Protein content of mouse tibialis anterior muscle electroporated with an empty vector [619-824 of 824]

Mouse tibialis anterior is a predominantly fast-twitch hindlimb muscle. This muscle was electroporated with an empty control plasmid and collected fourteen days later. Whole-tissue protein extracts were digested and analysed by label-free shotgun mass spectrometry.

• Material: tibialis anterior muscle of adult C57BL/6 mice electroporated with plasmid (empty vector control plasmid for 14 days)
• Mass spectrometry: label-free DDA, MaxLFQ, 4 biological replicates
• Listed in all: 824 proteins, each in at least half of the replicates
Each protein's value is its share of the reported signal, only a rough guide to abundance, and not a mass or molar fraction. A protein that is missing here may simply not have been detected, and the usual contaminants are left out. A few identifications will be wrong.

symbol	amount (ppm)
Cct2	21
Actn4	21
Mpc1	21
Plpbp	21
Dhdh	21
Rps9	21
Actr1a	21
C3	21
Rps18	21
Sptb	21
Ndufs7	21
Gbp7	21
Macroh2a1	20
Aamdc	20
Rpl7a	20
Rpl26	20
Scrn3	20
Atl2	20
Mdp1	20
Pitpna	20
Cap2	20
Vwa5a	20
Dars1	20
Mapk12	20
Otub1	19
Ptges3	19
Capn2	19
Hagh	19
Rpl18	19
Dnm1l	19
Gars1	19
Eif1/Eif1b	19
Stbd1	19
Cacnb3	19
Psmc2	18
Sar1a	18
Tcp1	18
Ddb1	18
Rpl12	18
Serpinh1	18
Psmc5	18
Rps25	17
Hdhd2	17
Pgls	17
Rps10	17
Tpm4	17
Arpc1b	17
Pa2g4	17
Cct6a	17
Fundc2	17
Trap1	17
H1-5	17
Cotl1	16
Mccc1	16
Hsp90aa1	16
Ptma	16
Txnl1	16
Ehd4	16
Rpl23a	16
Actr2	16
Cct7	16
Rab8b/Rab8a	16
Aars1	16
Sptan1	15
Dnajb4	15
Pgd	15
Opa1	15
Selenbp2/Selenbp1	15
Mypn	15
Acot2/Acot1	14
Mtnd4	14
Idh1	14
Mtnd1	14
Lrrc20	14
Lap3	14
Cyb5b	14
Dpp3	14
Psmd6	14
Mrpl12	14
Mtpn	14
Cops4	14
Pdk2	13
Rpl35	13
Pcmt1	13
Tgfbi	13
Psmd4	13
Sptbn1	13
Btf3l4	13
Oxsr1	13
Ctss	13
Capn3	13
Blvrb	13
Cav1	12
Npm1	12
Rps28	12
Mgst3	12
Rps16	12
Eml1	12
Btf3	12
Aprt	12
Rpl32/Rpl32-ps	12
Hnrnpf	12
Capza1	12
Uchl3/Uchl4	11
Rps20	11
Serpinb1a	11
Mtco1	11
Impa1	11
Dag1	11
Rps21	11
Akr7a2	11
Acadsb	11
St13	11
Gdi1	11
Hnrnpd	11
Rpl27a	11
Ddx3x/Ddx3y/D1Pas1	11
Nrap	10
Ephx2	10
Aldh1a1	10
Lta4h	10
Bpgm	10
Aimp2	9.7
Rab2a/Rab2b	9.3
H2-L	9.3
Rpl30	9.1
Cox17	9.1
Rab18	9
Serbp1	9
Coq3	8.9
Pdpr	8.9
Prkaa2	8.6
Prep	8.6
Map2k1	8.4
Rpl17	8.4
Vars1	8.3
Rpl7	8.2
Itpa	8
Uggt1	7.8
Psmd11	7.8
Rbx1	7.8
Rpl3l	7.6
Bcat2	7.6
Letm1	7.5
Dstn	7.3
Hdgf	7.3
Prps1/Prps2	7.2
Dnpep	7.1
Ybx1	6.8
Septin7	6.8
Lsp1	6.7
Nploc4	6.6
Psmd3	6.6
Erp44	6.5
Tomm22	6.5
Slc16a1	6.4
Ighm	6.4
Adipoq	6.2
Scp2	6.2
Ak3	6.2
Hars1	6.2
Cct4	6.1
Rps17	6.1
Arpc4	6
Arpc2	6
Rsu1	5.9
Nexn	5.9
Prkab2	5.8
Ptgr2	5.8
Cat	5.8
Fabp5	5.7
Hnrnpab	5.6
Gpx3	5.6
Oat	5.4
Tardbp	5.3
Clybl	5.1
Taco1	5.1
Stim1	5.1
Cmpk1	5.1
Acad9	5
Ethe1	4.9
Rab1b	4.9
Pdcd6ip	4.8
Ppp1r2	4.8
Rpl5	4.7
Clic4	4.7
Apoa4	4.6
Fahd1	4.5
Hsd17b8	4.5
Eif2s3x	4.5
Ube2k	4.4
Csrp1	4.4
Tor1aip1	4.4
Dbt	4
Sirt2	3.9
Mavs	3.8
Rrbp1	3.8
Plaa	3.6
Ptrh2	3.5
Ppp1r12b	3.5
Mapk14	3.3
Apoc1	3.2
Yars1	2.7
Atad1	2.5
Csde1	2.3
Qars1	1.3